## RGD1559896 (Similar to RIKEN cDNA 2310022B05) in Rattus norvegicus

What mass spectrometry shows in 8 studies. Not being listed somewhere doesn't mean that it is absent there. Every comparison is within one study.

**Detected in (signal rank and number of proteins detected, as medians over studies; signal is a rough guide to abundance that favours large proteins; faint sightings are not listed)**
cardiomyocytes	rank 1900 of 5500 (1 study)
Sertoli cells	rank 1800 of 4400 (1 study)
primitive heart tube	rank 2700 of 7100 (1 study)
heart	rank 2200 of 4400 (2 studies, 1100 to 3300)
heart primordium	rank 2900 of 7200 (1 study)
heart left ventricle	rank 2200 of 3400 (1 study)
left ventricle	rank 2800 of 5400 (1 study)
right ventricle	rank 2900 of 5300 (1 study)
left atrium	rank 3400 of 5600 (1 study)
right atrium	rank 3600 of 5700 (1 study)
neurointermediate lobe of pituitary	rank 5100 of 7800 (1 study)

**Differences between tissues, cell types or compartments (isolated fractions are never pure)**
right atrium vs right ventricle — heart tissue of rats — 1.7x lower (n=3)